== Amyloid-beta precursor protein (APP) in Homo sapiens [P05067] (entries 1 to 269 of 1079) ==

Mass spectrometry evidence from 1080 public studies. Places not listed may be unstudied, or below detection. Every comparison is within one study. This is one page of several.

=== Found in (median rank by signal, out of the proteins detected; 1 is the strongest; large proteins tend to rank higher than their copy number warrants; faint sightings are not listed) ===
- cerebrospinal fluid; #62 of 680 (34 studies, middle half 42 to 87)
- middle temporal gyrus; #150 of 3200 (1 study)
- sensorimotor cortex; #160 of 3200 (1 study)
- Ewing sarcoma cells; #300 of 7300 (1 study)
- aqueous humor; #100 of 740 (6 studies, 42 to 200)
- platelets; #230 of 3300 (6 studies, 160 to 1200)
- brain capillary; #81 of 390 (1 study)
- vitreous humor; #110 of 600 (4 studies, 72 to 160)
- blood platelets; #240 of 2600 (4 studies, 130 to 260)
- parietal cortex; #320 of 3700 (1 study)
- retinal pigment epithelium; #450 of 7100 (1 study)
- glioblastoma tumor; #320 of 3100 (1 study)
- cortex-derived Silk-Ovarioids; #150 of 580 (1 study)
- temporal lobe; #420 of 3800 (1 study)
- internal thoracic artery endothelial cells; #390 of 3000 (1 study)
- occipital cortex; #440 of 3800 (1 study)
- OV231 cells; #640 of 7200 (1 study)
- feces; #190 of 610 (1 study)
- urine; #250 of 990 (12 studies, middle half 220 to 290)
- lens capsule; #210 of 700 (2 studies, 180 to 240)
- frontal cortex; #480 of 3500 (6 studies, 310 to 1700)
- 3D intestinal model; #270 of 1100 (1 study)
- iPSC-derived neural cells; #760 of 8300 (1 study)
- 3D bone model; #490 of 3300 (1 study)
- valve interstitial cells; #750 of 7600 (1 study)
- Hep3B2.1-7 cells; #710 of 6600 (1 study)
- femoral artery; #540 of 3600 (1 study)
- endothelial colony forming cells; #830 of 8300 (1 study)
- medulla-derived Silk-Ovarioids; #220 of 580 (1 study)
- lung microvascular endothelial cells; #660 of 4600 (1 study)
- dermal microvascular endothelial cells; #800 of 6700 (2 studies, 410 to 1200)
- stool; #190 of 370 (1 study)
- hippocampal graft (Homo sapiens with Mus musculus); #870 of 7600 (1 study)
- temporal cortex; #710 of 4800 (2 studies, 330 to 1100)
- bronchial epithelial cells (Homo sapiens with Severe acute respiratory syndrome coronavirus 2); #750 of 5400 (1 study)
- N/TERT-1 keratinocytes; #850 of 6900 (1 study)
- COR-L24 cells; #950 of 8500 (1 study)
- cerebral cortex; #760 of 5500 (5 studies, 600 to 1400)
- hepatic stellate cells; #830 of 6400 (1 study)
- endothelial cells; #690 of 4300 (1 study)
- bronchial epithelial cells (Homo sapiens with Severe acute respiratory syndrome-related coronavirus); #810 of 5400 (1 study)
- renal proximal tubular epithelial cells; #960 of 7500 (1 study)
- 3D intestinal model (Homo sapiens with Entamoeba histolytica); #390 of 1200 (1 study)
- fibroblasts (Homo sapiens with Human betaherpesvirus 5); #930 of 6900 (1 study)
- SiHa cells (Homo sapiens with Human papillomavirus type 16); #700 of 3900 (1 study)
- bronchial epithelial cells; #690 of 3700 (3 studies, 490 to 2000)
- head and neck squamous cell carcinoma tumor; #1100 of 9200 (1 study)
- motor cortex; #630 of 3000 (1 study)
- renal proximal tubular epithelial cells (Homo sapiens with BK polyomavirus); #990 of 7500 (1 study)
- premotor cortex; #710 of 3700 (1 study)
- induced hepatocytes; #910 of 5900 (1 study)
- amniotic fluid; #490 of 1700 (2 studies, 470 to 520)
- iPSC-derived neuronal cells; #1000 of 7600 (1 study)
- patient-derived glioblastoma cells; #770 of 4100 (1 study)
- proximal tubular epithelial cells; #990 of 6400 (1 study)
- peripheral blood mononuclear cells; #990 of 6300 (3 studies, 470 to 1500)
- dorsolateral prefrontal cortex; #670 of 2800 (1 study)
- lung endothelial cells; #1200 of 8500 (1 study)
- sweat; #390 of 920 (2 studies, 380 to 410)
- liver sinusoidal endothelial cells; #1100 of 6800 (1 study)
- blood plasma; #400 of 930 (3 studies, 310 to 760)
- hippocampus; #840 of 4100 (4 studies, 730 to 1000)
- blood serum; #290 of 480 (3 studies, 220 to 790)
- liver endothelial cells; #1200 of 8400 (1 study)
- choroid plexus organoids; #1100 of 6300 (1 study)
- SNU-C5 cells (Homo sapiens with Escherichia coli); #1300 of 9100 (1 study)
- H4 cells; #970 of 5100 (1 study)
- SNU-C5 cells; #1200 of 8000 (1 study)
- JJN-3 cells; #1200 of 8400 (1 study)
- aortic endothelial cells; #1100 of 6100 (2 studies, 890 to 1300)
- prostate cancer cells; #1200 of 7100 (3 studies, 400 to 2300)
- cancer cell lines; #1200 of 6900 (2 studies, 740 to 1600)
- semen; #490 of 1300 (2 studies, 140 to 840)
- midbrain organoids; #920 of 4400 (2 studies, 900 to 940)
- kidney endothelial cells; #1300 of 8500 (1 study)
- OVCAR-3 cells; #1200 of 7300 (3 studies, 860 to 2600)
- MelJuSo cells; #1100 of 6700 (1 study)
- cortical organoids; #980 of 4900 (4 studies, 710 to 2000)
- induced neurons; #1200 of 6700 (4 studies, 830 to 1500)
- blood outgrowth endothelial cells; #1300 of 8300 (1 study)
- brain; #960 of 4500 (4 studies, 650 to 1500)
- SU-DIPGXIII cells; #730 of 2600 (1 study)
- HBLAK cells; #710 of 2400 (1 study)
- cardiac endothelial cells; #1300 of 8400 (1 study)
- ECRF24 cells; #840 of 3300 (1 study)
- iPSC-derived astrocytes (Homo sapiens with JC polyomavirus); #1300 of 7600 (1 study)
- brain endothelial cells; #1300 of 8500 (1 study)
- stem cell-derived cerebral organoids; #1100 of 5600 (1 study)
- prefrontal cortex; #1100 of 5100 (2 studies, 550 to 1600)
- A549-ACE2 cells (Homo sapiens with Severe acute respiratory syndrome-related coronavirus); #1100 of 5700 (1 study)
- Flp-In 293 cells; #1300 of 7700 (1 study)
- iPSC-derived retinal pigment epithelium; #1300 of 7600 (1 study)
- PEO1 cells; #1200 of 6300 (1 study)
- CA1 region of hippocampus; #1100 of 5300 (1 study)
- BT-549 cells; #1200 of 5900 (4 studies, 320 to 2300)
- pancreatic cancer cell lines; #920 of 3500 (1 study)
- UPMM2 cells; #850 of 3000 (1 study)
- kidney tubular epithelial cells; #1500 of 9200 (1 study)
- TT cells; #1400 of 8100 (1 study)
- perirhinal cortex; #1100 of 4900 (1 study)
- HCCLM3 cells; #1200 of 5800 (1 study)
- Hs 578T cells; #1200 of 5800 (1 study)
- HL-60 cells; #1200 of 5700 (3 studies, 1200 to 3200)
- HUVEC; #1300 of 6000 (7 studies, 720 to 2600)
- urothelial cells (Homo sapiens with BK polyomavirus); #1400 of 7500 (1 study)
- H226 cells; #930 of 3100 (1 study)
- white matter; #860 of 2600 (5 studies, 730 to 1200)
- patient-derived tumoroids; #1400 of 6600 (1 study)
- LM2 cells; #1500 of 7400 (1 study)
- astrocytes (Homo sapiens with Human immunodeficiency virus 1 with Severe acute respiratory syndrome coronavirus 2); #1300 of 5600 (1 study)
- MD55A3 cells; #1500 of 7700 (1 study)
- MFM223 and MDA-MB-231 cells; #1400 of 6900 (1 study)
- Caki-2 cells; #980 of 3300 (1 study)
- urothelial cells; #1500 of 7500 (1 study)
- BT-20 cells; #1600 of 8100 (1 study)
- iPSC-derived neurons; #1400 of 6800 (6 studies, 900 to 3300)
- A549-hACE2 cells; #1400 of 6700 (1 study)
- brain microvascular endothelial cells; #1200 of 4900 (5 studies, 880 to 1600)
- A-498 cells; #1300 of 5300 (2 studies, 860 to 1700)
- carotid artery; #830 of 2200 (1 study)
- carotid atherosclerotic plaque; #1200 of 4400 (1 study)
- astrocytes; #1200 of 4800 (2 studies, 1100 to 1400)
- iPSC-derived astrocytes; #1500 of 6800 (4 studies, 1100 to 2600)
- Ishikawa cells; #1500 of 6800 (1 study)
- 1BR3-hTERT cells; #1600 of 7400 (1 study)
- SF188 cells; #960 of 2800 (1 study)
- high-grade glioma; #1200 of 4600 (1 study)
- CFPAC-1 cells; #850 of 2200 (2 studies, 770 to 940)
- anterior lens capsule; #1400 of 5500 (1 study)
- NCI-H660 cells; #1800 of 9500 (1 study)
- entorhinal cortex; #1300 of 4800 (1 study)
- SNU-423 cells; #1500 of 6600 (1 study)
- induced pluripotent stem cells; #1600 of 7300 (18 studies, middle half 1400 to 1800)
- NT2-D1 cells; #1300 of 4800 (1 study)
- embryonic stem cells; #1600 of 7100 (6 studies, 1100 to 3200)
- enteroids; #1500 of 6300 (1 study)
- OV81.2 cells; #1600 of 7200 (1 study)
- iPSC-derived myoblasts; #1400 of 5700 (1 study)
- osteoblasts; #1600 of 7100 (1 study)
- astrocytes (Homo sapiens with Severe acute respiratory syndrome coronavirus 2); #1400 of 5600 (1 study)
- PC-3 cells; #1500 of 5800 (10 studies, middle half 1100 to 1600)
- lentoid bodies; #1800 of 8700 (1 study)
- MIA PaCa-2 cells; #1500 of 5600 (10 studies, middle half 1100 to 1600)
- metastatic pancreatic ductal adenocarcinoma tumor; #1600 of 7000 (1 study)
- A549-hACE2 cells (Homo sapiens with Severe acute respiratory syndrome coronavirus 2); #1600 of 6700 (1 study)
- HPAC cells; #1300 of 4300 (2 studies)
- WM239A cells; #1700 of 7200 (1 study)
- OE33 cells; #1500 of 5500 (1 study)
- luminal progenitor cells; #1500 of 5800 (1 study)
- pancreatic cancer cells; #1600 of 6300 (3 studies, 850 to 2300)
- MEL202 R625G-DEG cells; #1800 of 7900 (1 study)
- Panc 10.05 cells; #1500 of 5500 (1 study)
- placenta barrier model; #1700 of 7000 (1 study)
- umbilical vein endothelial cells; #1500 of 5600 (4 studies, 1000 to 2400)
- meninges; #1100 of 2800 (2 studies, 480 to 1700)
- mesangial cells; #1700 of 6800 (1 study)
- occipital artery; #1300 of 4200 (1 study)
- NT2 cells; #1600 of 6100 (2 studies, 1200 to 2100)
- medulloblastoma; #1800 of 7700 (2 studies)
- medulloblastoma tumor; #1900 of 8300 (1 study)
- NP/inner annulus fibrosus; #660 of 990 (1 study)
- SK-MEL-28 cells; #2200 of 11000 (1 study)
- amygdala; #860 of 1700 (1 study)
- 1321N1 cells; #2200 of 11000 (1 study)
- U251 cells; #1500 of 5400 (3 studies, 1000 to 2700)
- ACH-3P cells; #1100 of 2600 (1 study)
- OVCAR-8 cells; #1700 of 6300 (2 studies, 660 to 2700)
- pluripotent stem cell-derived neurons; #1300 of 4100 (1 study)
- SU.86.86 cells; #1900 of 7900 (1 study)
- cerebral organoids; #1600 of 5700 (8 studies, middle half 1200 to 1900)
- keratinocytes; #1300 of 4000 (5 studies, 460 to 2400)
- RD cells; #1900 of 7700 (2 studies, 1000 to 2700)
- iPSC-derived cortical neurons; #1600 of 5500 (2 studies, 930 to 2200)
- RH36 cells; #1400 of 4300 (1 study)
- skin fibroblasts; #1400 of 4100 (5 studies, 640 to 3000)
- DKFZ-BT40 cells; #1600 of 5600 (1 study)
- fibroblasts; #1800 of 7000 (4 studies, 1000 to 2500)
- H441 cells; #1900 of 7600 (3 studies, 770 to 2600)
- cerebellum; #1300 of 3700 (5 studies, 1300 to 2100)
- Flp-In T-REx 293 cells; #2000 of 8300 (1 study)
- organotypic epidermis; #1800 of 6700 (1 study)
- KM12C cells; #1800 of 6800 (1 study)
- pancreatic duct-like organoids; #1600 of 5200 (2 studies, 910 to 2200)
- brainstem organoids; #1200 of 3000 (1 study)
- breast; #1800 of 6600 (2 studies, 630 to 3000)
- GSC456 glioblastoma stem cells; #1900 of 7000 (1 study)
- UPMM3 cells; #1300 of 3200 (1 study)
- dermal lymphatic endothelial cells; #1500 of 4600 (1 study)
- coronary artery smooth muscle cells; #1300 of 3600 (2 studies, 1100 to 1600)
- SKM-1 cells; #1700 of 6000 (1 study)
- HFFF2 cells; #1800 of 6700 (1 study)
- KMS-34 cells; #1500 of 4700 (1 study)
- craniopharyngioma; #1300 of 3600 (1 study)
- iPSC-derived endothelial cells; #1800 of 6700 (1 study)
- coronary artery endothelial cells; #1400 of 3900 (4 studies, 240 to 1700)
- SCC13 cells; #1500 of 4400 (1 study)
- RD cells (Homo sapiens with Enterovirus A71); #1200 of 2600 (1 study)
- DU145 cells; #1800 of 6200 (2 studies, 1600 to 2000)
- temporal artery; #1500 of 4200 (1 study)
- diffuse intrinsic pontine glioma cells; #1200 of 2600 (1 study)
- SET-2 cells; #1800 of 5900 (1 study)
- gastric cancer cell lines; #2000 of 7500 (1 study)
- lymph node perfusate; #880 of 1500 (1 study)
- Calu-3 cells; #2000 of 7400 (2 studies, 1600 to 2300)
- Kasumi-1 cells; #1600 of 5000 (2 studies, 1300 to 2000)
- TEX cells; #1900 of 6800 (1 study)
- Hs 766T cells; #1100 of 2400 (2 studies, 890 to 1400)
- colorectal cancer organoids; #1800 of 6200 (3 studies, 1600 to 1900)
- SKOV3-IP1 cells; #1800 of 6300 (1 study)
- ARPE-19 cells; #1900 of 6600 (2 studies, 760 to 3000)
- iPSC-derived dopaminergic neurons; #2200 of 8800 (1 study)
- NCI-H1568 cells; #2000 of 7200 (1 study)
- MDA-MB-435 cells; #1100 of 2000 (1 study)
- 2-cell embryo; #1800 of 6100 (1 study)
- substantia nigra; #1700 of 5000 (2 studies, 1500 to 1800)
- glioblastoma primary cells; #1300 of 3200 (1 study)
- SIG-M5 cells; #1800 of 5800 (1 study)
- MDA-MB-468 cells; #1900 of 6200 (4 studies, 1800 to 2800)
- osteosarcoma cells; #2000 of 7100 (1 study)
- breast cell lines; #1200 of 2300 (1 study)
- spleen; #1400 of 3200 (1 study)
- glioblastoma cells; #2000 of 6400 (5 studies, 680 to 2500)
- 451Lu cells; #1500 of 4000 (1 study)
- Calu-3 cells (Homo sapiens with Severe acute respiratory syndrome coronavirus 2); #2100 of 7400 (4 studies, 1200 to 2600)
- colon organoids; #1800 of 5400 (2 studies, 1500 to 2200)
- limbal epithelial stem cells; #1600 of 4100 (1 study)
- differentiated neural progenitor cells; #1900 of 5900 (1 study)
- LS174T cells; #2000 of 6000 (1 study)
- HUVEC-CS cells; #2000 of 5900 (1 study)
- iPSC-derived cardiomyocyte differentiation culture; #1700 of 4400 (1 study)
- urothelial tumoroids; #1600 of 3800 (1 study)
- dentate gyrus; #1800 of 4900 (1 study)
- HSMM-C3 cells; #1600 of 4100 (1 study)
- trophoblast stem cells; #1700 of 4400 (1 study)
- ovarian clear cell carcinoma cells; #2000 of 6100 (1 study)
- neuroblastoma cells; #1600 of 3800 (1 study)
- blastocyst; #2000 of 5800 (1 study)
- foreskin fibroblasts; #1400 of 3000 (3 studies, 1200 to 1500)
- iPSC-derived cardioids; #1700 of 4600 (1 study)
- stem cell-derived islets; #1800 of 4700 (1 study)
- Caco-2 cells; #2100 of 6800 (3 studies, 1800 to 2500)
- RKO cells; #2200 of 7000 (5 studies, 2100 to 3200)
- VL-17A cells; #2000 of 6100 (1 study)
- U-87 MG cells; #1900 of 5200 (4 studies, 520 to 2200)
- KM12SM cells; #2100 of 6700 (1 study)
- ME-1 cells; #2000 of 5800 (1 study)
- cultured cancer cells; #2400 of 8300 (1 study)
- hTERT RPE-1 cells; #2200 of 7100 (3 studies, 1900 to 3800)
- SK-N-BE(2)-C cells; #1800 of 4700 (1 study)
- Huh7 cells; #2200 of 7300 (10 studies, middle half 1500 to 3000)
- Tig120 fibroblasts; #1500 of 3500 (1 study)
- iPS cells; #2200 of 7100 (2 studies, 1900 to 2500)
- dermal fibroblasts; #2000 of 5700 (8 studies, middle half 1600 to 2400)
- low-grade serous ovarian carcinoma cell lines; #1900 of 5500 (1 study)
- tear fluid; #1200 of 2100 (2 studies)
- pericytes (Homo sapiens with Human immunodeficiency virus 1 with Severe acute respiratory syndrome coronavirus 2); #2100 of 6500 (1 study)
- LGG275 astrocytoma cells; #1900 of 5300 (1 study)
- PLB-985 cells; #2000 of 5900 (1 study)
- granulosa cells; #1700 of 4000 (4 studies, 1600 to 3000)
- ACHN cells; #1500 of 3400 (1 study)
- pericytes (Homo sapiens with Severe acute respiratory syndrome coronavirus 2); #2100 of 6500 (1 study)
- SW1990 cells; #2200 of 7000 (1 study)
- medulla oblongata; #1400 of 2900 (1 study)
- SW480 cells; #2200 of 6900 (7 studies, 1600 to 4100)
- RCC4 cells; #2100 of 6300 (1 study)
- SK-N-BE(2) cells (Homo sapiens with Human alphaherpesvirus 3); #2000 of 5600 (1 study)
- HPDE cells; #1300 of 2500 (1 study)
- JHOC-5 cells; #2200 of 6900 (2 studies, 1300 to 3200)
- KG-1a cells; #2100 of 6000 (1 study)